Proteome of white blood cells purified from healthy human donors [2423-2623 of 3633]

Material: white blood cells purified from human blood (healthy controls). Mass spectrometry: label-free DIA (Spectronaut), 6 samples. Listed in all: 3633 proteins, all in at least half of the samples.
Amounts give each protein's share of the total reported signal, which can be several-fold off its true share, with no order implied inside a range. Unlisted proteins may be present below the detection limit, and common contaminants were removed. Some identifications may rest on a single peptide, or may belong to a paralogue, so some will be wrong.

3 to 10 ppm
symbol,accession,protein name
ABCE1,P61221,ATP-binding cassette sub-family E member 1
ABHD12,Q8N2K0,Lysophosphatidylserine lipase ABHD12
ACOT7,O00154,Cytosolic acyl coenzyme A thioester hydrolase
ACOT8,O14734,Acyl-coenzyme A thioesterase 8
ACSL3,O95573,Fatty acid CoA ligase Acsl3
ADSL,P30566,Adenylosuccinate lyase
ALG3,Q92685,"Dol-P-Man:Man(5)GlcNAc(2)-PP-Dol alpha-1,3-mannosyltransferase"
ANKMY2,Q8IV38,Ankyrin repeat and MYND domain-containing protein 2
ANTXR2,P58335,Anthrax toxin receptor 2
APLP2,Q06481,Amyloid beta precursor like protein 2
ARHGAP10,A1A4S6,Rho GTPase-activating protein 10
ARMCX3,Q9UH62,Armadillo repeat-containing X-linked protein 3
ARSA,P15289,Arylsulfatase A
ASH2L,Q9UBL3,Set1/Ash2 histone methyltransferase complex subunit ASH2
ATP6V0A2,Q9Y487,V-type proton ATPase 116 kDa subunit a 2
BANK1,Q8NDB2,B-cell scaffold protein with ankyrin repeats
BARGIN/SH3BP1,Q6ZT62,Bargin
BUD31,P41223,Protein BUD31 homolog
C11orf98,E9PRG8,Uncharacterized protein C11orf98
C2CD5,Q86YS7,C2 domain-containing protein 5
CAMK2D,Q13557,Calcium/calmodulin-dependent protein kinase type II subunit delta
CASP6,P55212,Caspase-6
CD4,P01730,T-cell surface glycoprotein CD4
CEACAM4,O75871,Cell adhesion molecule CEACAM4
CES1,P23141,Liver carboxylesterase 1
CETN2,P41208,Centrin-2
CFH,P08603,Complement factor H
CGGBP1,Q9UFW8,CGG triplet repeat-binding protein 1
CLDN5,O00501,Claudin-5
COPS8,Q99627,COP9 signalosome complex subunit 8
CPOX,P36551,"Oxygen-dependent coproporphyrinogen-III oxidase, mitochondrial"
CRYGD,P07320,Gamma-crystallin D
CSNK1A1,P48729,Casein kinase I isoform alpha
CTCF,P49711,Transcriptional repressor CTCF
DARS2,Q6PI48,"Aspartate--tRNA ligase, mitochondrial"
DERA,Q9Y315,Deoxyribose-phosphate aldolase
DNAJB2,P25686,DnaJ homolog subfamily B member 2
DNAJC7,Q99615,DnaJ homolog subfamily C member 7
DPAGT1,Q9H3H5,UDP-N-acetylglucosamine--dolichyl-phosphate N-acetylglucosaminephosphotransferase
DPP4,P27487,Dipeptidyl peptidase 4
DTNBP1,Q96EV8,Dysbindin
DUSP3,P51452,Dual specificity protein phosphatase 3
DYNC1I2,Q13409,Cytoplasmic dynein 1 intermediate chain 2
DYNLL1,P63167,"Dynein light chain 1, cytoplasmic"
ECPAS,Q5VYK3,Proteasome adapter and scaffold protein ECM29
EFNB1,P98172,Ephrin-B1
EFR3A,Q14156,Protein EFR3 homolog A
EIF4A3,P38919,Eukaryotic initiation factor 4A-III
EMD,P50402,Emerin
ENSA,O43768,Alpha-endosulfine
ENTPD1,P49961,Ectonucleoside triphosphate diphosphohydrolase 1
EPN1,Q9Y6I3,Epsin-1
ERBIN,Q96RT1,Erbin
ERLIN2,O94905,Erlin-2
EVL,Q9UI08,Ena/VASP-like protein
EXOSC9,Q06265,Exosome complex component RRP45
F2,P00734,Prothrombin
F2RL3,Q96RI0,Proteinase-activated receptor 4
FADD,Q13158,FAS-associated death domain protein
FAM3C,Q92520,Protein FAM3C
FIBP,O43427,Acidic fibroblast growth factor intracellular-binding protein
FIP1L1,Q6UN15,Pre-mRNA 3'-end-processing factor FIP1
FNBP4,Q8N3X1,Formin-binding protein 4
FNTA,P49354,Protein farnesyltransferase/geranylgeranyltransferase type-1 subunit alpha
FRYL,O94915,Protein furry homolog-like
GAA,P10253,Lysosomal alpha-glucosidase
GABPA,Q06546,GA-binding protein alpha chain
GIMAP5,Q96F15,GTPase IMAP family member 5
GLRX3,O76003,Glutaredoxin-3
GMPS,P49915,GMP synthase [glutamine-hydrolyzing]
GRIPAP1,Q4V328,GRIP1-associated protein 1
GSTM3,P21266,Glutathione S-transferase Mu 3
GTF3C5,Q9Y5Q8,General transcription factor 3C polypeptide 5
HDGFL2,Q7Z4V5,Hepatoma-derived growth factor-related protein 2
HLA-DMB,P28068,"HLA class II histocompatibility antigen, DM beta chain"
HNRNPA0,Q13151,Heterogeneous nuclear ribonucleoprotein A0
IDH3A,P50213,"Isocitrate dehydrogenase [NAD] subunit alpha, mitochondrial"
ISYNA1,Q9NPH2,Inositol-3-phosphate synthase 1
ITSN2,Q9NZM3,Intersectin-2
JAK1,P23458,Tyrosine-protein kinase JAK1
KDSR,Q06136,3-ketodihydrosphingosine reductase
KTN1,Q86UP2,Kinectin
LHFPL2,Q6ZUX7,LHFPL tetraspan subfamily member 2 protein
LITAF,Q99732,Lipopolysaccharide-induced tumor necrosis factor-alpha factor
LMF2,Q9BU23,Lipase maturation factor 2
LRRC25,Q8N386,Leucine-rich repeat-containing protein 25
LSM2,Q9Y333,U6 snRNA-associated Sm-like protein LSm2
MAP2K4,P45985,Dual specificity mitogen-activated protein kinase kinase 4
MAPK3,P27361,Mitogen-activated protein kinase 3
MAPKAPK3,Q16644,MAP kinase-activated protein kinase 3
MAST3,O60307,Microtubule-associated serine/threonine-protein kinase 3
MAT2A,P31153,S-adenosylmethionine synthase isoform type-2
METTL21A,Q8WXB1,Protein N-lysine methyltransferase METTL21A
MFSD1,Q9H3U5,Lysosomal dipeptide transporter MFSD1
MOB4,Q9Y3A3,MOB-like protein phocein
MORC3,Q14149,MORC family CW-type zinc finger protein 3
MPC2,O95563,Mitochondrial pyruvate carrier 2
MPL,P40238,Thrombopoietin receptor
MRPL12,P52815,Large ribosomal subunit protein bL12m
MRPL23,Q16540,Large ribosomal subunit protein uL23m
MRPL9,Q9BYD2,Large ribosomal subunit protein bL9m
MS4A1,P11836,B-lymphocyte antigen CD20
MTA2,O94776,Metastasis-associated protein MTA2
MTMR12,Q9C0I1,Myotubularin-related protein 12
MYCBP2,O75592,E3 ubiquitin-protein ligase MYCBP2
MYO1C,O00159,Unconventional myosin-Ic
NARS2,Q96I59,Asparaginyl-tRNA synthetase
NAXE,Q8NCW5,NAD(P)H-hydrate epimerase
NDUFB1,O75438,NADH dehydrogenase [ubiquinone] 1 beta subcomplex subunit 1
NEDD4,P46934,E3 ubiquitin-protein ligase NEDD4
NEK7,Q8TDX7,Serine/threonine-protein kinase Nek7
NFE2,Q16621,Transcription factor NF-E2 45 kDa subunit
NFKB2,Q00653,Nuclear factor NF-kappa-B p100 subunit
NHLRC3,Q5JS37,NHL repeat-containing protein 3
NSUN2,Q08J23,RNA cytosine C(5)-methyltransferase NSUN2
NUP62,P37198,Nuclear pore glycoprotein p62
OCIAD1,Q9NX40,OCIA domain-containing protein 1
P3H1,Q32P28,Prolyl 3-hydroxylase 1
PABPC4,Q13310,Polyadenylate-binding protein 4
PCBD1,P61457,Pterin-4-alpha-carbinolamine dehydratase
PCYOX1L,Q8NBM8,Prenylcysteine oxidase 1-like
PCYT1A,P49585,Choline-phosphate cytidylyltransferase A
PFAS,O15067,Phosphoribosylformylglycinamidine synthase
PGGT1B,P53609,Geranylgeranyl transferase type-1 subunit beta
PGM3,O95394,Phosphoacetylglucosamine mutase
PIGK,Q92643,GPI-anchor transamidase
PIH1D1,Q9NWS0,PIH1 domain-containing protein 1
PIN4,Q9Y237,Peptidyl-prolyl cis-trans isomerase NIMA-interacting 4
PIP5K1C,O60331,Phosphatidylinositol 4-phosphate 5-kinase type-1 gamma
PKHD1L1,Q86WI1,Fibrocystin-L
PLXNC1,O60486,Plexin-C1
PNPLA6,Q8IY17,Patatin-like phospholipase domain-containing protein 6
POLR2K,P53803,"DNA-directed RNA polymerases I, II, and III subunit RPABC4"
PPIG,Q13427,Peptidyl-prolyl cis-trans isomerase G
PPP1R14A,Q96A00,Protein phosphatase 1 regulatory subunit 14A
PPP3R1,P63098,Calcineurin subunit B type 1
PPP4C,P60510,Serine/threonine-protein phosphatase 4 catalytic subunit
PPP6R3,Q5H9R7,Serine/threonine-protein phosphatase 6 regulatory subunit 3
PRG3,Q9Y2Y8,Proteoglycan 3
PRKCH,P24723,Protein kinase C eta type
PRKG1,Q13976,cGMP-dependent protein kinase 1
PRMT1,Q99873,Protein arginine N-methyltransferase 1
PRPS2,P11908,Ribose-phosphate pyrophosphokinase 2
PRUNE1,Q86TP1,Exopolyphosphatase PRUNE1
PSD4,Q8NDX1,PH and SEC7 domain-containing protein 4
PSMD5,Q16401,26S proteasome non-ATPase regulatory subunit 5
PSMD9,O00233,26S proteasome non-ATPase regulatory subunit 9
PTGES2,Q9H7Z7,Prostaglandin E synthase 2
RAB38,P57729,Ras-related protein Rab-38
RASA2,Q15283,Ras GTPase-activating protein 2
RBBP4,Q09028,Histone-binding protein RBBP4
RBBP5,Q15291,Retinoblastoma-binding protein 5
RBM22,Q9NW64,Pre-mRNA-splicing factor RBM22
REL,Q04864,Proto-oncogene c-Rel
RNPS1,Q15287,RNA-binding protein with serine-rich domain 1
RSL1D1,O76021,Ribosomal L1 domain-containing protein 1
SAP18,O00422,Histone deacetylase complex subunit SAP18
SEC61B,P60468,Protein transport protein Sec61 subunit beta
SEPTIN1,Q8WYJ6,Septin-1
SF3B6,Q9Y3B4,Splicing factor 3B subunit 6
SGPL1,O95470,Sphingosine-1-phosphate lyase 1
SLC25A40,Q8TBP6,Mitochondrial glutathione transporter SLC25A40
SLC35D1,Q9NTN3,Nucleotide sugar transporter SLC35D1
SMAD3,P84022,Mothers against decapentaplegic homolog 3
SPNS3,Q6ZMD2,Protein spinster homolog 3
SPPL2A,Q8TCT8,Signal peptide peptidase-like 2A
SRSF2,Q01130,Serine/arginine-rich splicing factor 2
SRSF9,Q13242,Serine/arginine-rich splicing factor 9
ST3GAL6,Q9Y274,"Type 2 lactosamine alpha-2,3-sialyltransferase"
STX8,Q9UNK0,Syntaxin-8
SULT1A3/SULT1A4,P0DMM9,Sulfotransferase 1A3
SVIL,O95425,Supervillin
TBCK,Q8TEA7,TBC domain-containing protein kinase-like protein
TEC,P42680,Tyrosine-protein kinase Tec
TESC,Q96BS2,Calcineurin B homologous protein 3
TEX2,Q8IWB9,Testis-expressed protein 2
TMED5,Q9Y3A6,Transmembrane emp24 domain-containing protein 5
TMEM14C,Q9P0S9,Transmembrane protein 14C
TPSB2/TPSAB1,P20231,Tryptase beta-2
TRAP1,Q12931,"Heat shock protein 75 kDa, mitochondrial"
TRAPPC11,Q7Z392,Trafficking protein particle complex subunit 11
TRIM22,Q8IYM9,E3 ubiquitin-protein ligase TRIM22
TRNT1,Q96Q11,"CCA tRNA nucleotidyltransferase 1, mitochondrial"
TXNIP,Q9H3M7,Thioredoxin-interacting protein
TYROBP,O43914,TYRO protein tyrosine kinase-binding protein
UBE2G1,P62253,Ubiquitin-conjugating enzyme E2 G1
UBE2V2,Q15819,Ubiquitin-conjugating enzyme E2 variant 2
UBR1,Q8IWV7,E3 ubiquitin-protein ligase UBR1
UPP1,Q16831,Uridine phosphorylase 1
USP24,Q9UPU5,Ubiquitin carboxyl-terminal hydrolase 24
VAPB,O95292,Vesicle-associated membrane protein-associated protein B/C
VAV3,Q9UKW4,Guanine nucleotide exchange factor VAV3
VMA21,Q3ZAQ7,Vacuolar ATPase assembly integral membrane protein VMA21
VPS35L,Q7Z3J2,VPS35 endosomal protein-sorting factor-like
VPS36,Q86VN1,Vacuolar protein-sorting-associated protein 36
VPS37B,Q9H9H4,Vacuolar protein sorting-associated protein 37B
XRN1,Q8IZH2,5'-3' exoribonuclease 1
XRN2,Q9H0D6,5'-3' exoribonuclease 2
YBX1,P67809,Y-box-binding protein 1
YTHDF3/YTHDF2,Q7Z739,YTH domain-containing family protein 3
ZC3H15,Q8WU90,Zinc finger CCCH domain-containing protein 15